## ATG5 Autophagy protein 5, Saccharomyces cerevisiae

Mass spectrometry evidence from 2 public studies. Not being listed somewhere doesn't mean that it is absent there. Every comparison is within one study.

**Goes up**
whole cells of Saccharomyces cerevisiae strain BY4741 | oleate vs glucose as carbon source | 2.3x (n=4)

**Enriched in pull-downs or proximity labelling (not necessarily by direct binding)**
anti-GFP pull-downs from rapamycin-treated Saccharomyces cerevisiae cells | eGFP-Atg8 pull-down (wild-type Ede1) vs untagged control | quantified only in Atg8 with Ede1 (n=4)
anti-GFP pull-downs from rapamycin-treated Saccharomyces cerevisiae cells | eGFP-Atg8 pull-down (Ede1 AIM mutant) vs untagged control | quantified only in Atg8 with Ede1 AIM mutant (n=4)